Xenopus laevis 60S ribosomal protein L7a (XELAEV_18041589mg)

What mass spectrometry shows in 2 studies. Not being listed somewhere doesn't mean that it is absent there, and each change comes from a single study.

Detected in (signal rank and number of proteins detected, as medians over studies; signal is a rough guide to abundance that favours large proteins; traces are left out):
D11 blastomere	rank 47 of 430 (1 study)
oocytes	rank 410 of 5100 (1 study)

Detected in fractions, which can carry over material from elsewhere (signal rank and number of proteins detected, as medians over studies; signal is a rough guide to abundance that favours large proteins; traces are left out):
D11 blastomere, aspirated subcellular portion	rank 45 of 1200 (1 study)